# Os01g0653800 Os01g0653800 protein, Oryza sativa [Q5VPC8]

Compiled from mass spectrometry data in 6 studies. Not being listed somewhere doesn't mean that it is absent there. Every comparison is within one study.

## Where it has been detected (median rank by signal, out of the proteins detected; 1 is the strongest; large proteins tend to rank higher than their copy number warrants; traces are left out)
cultured cells | rank 380 of 1900 (1 study)
shoot (Oryza sativa with Rhizoctonia solani) | rank 930 of 4300 (1 study)
shoot | rank 970 of 4300 (1 study)
leaf | rank 1900 of 7500 (3 studies, 1100 to 3100)
seedling | rank 1900 of 4200 (1 study)
seed | rank 2500 of 6000 (1 study)

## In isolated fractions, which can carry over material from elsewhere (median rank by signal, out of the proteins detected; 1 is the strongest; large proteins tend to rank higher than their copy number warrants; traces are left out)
shoot, extracellular vesicles (Oryza sativa with Rhizoctonia solani) | rank 540 of 3300 (1 study)
shoot, extracellular vesicles | rank 590 of 3900 (1 study)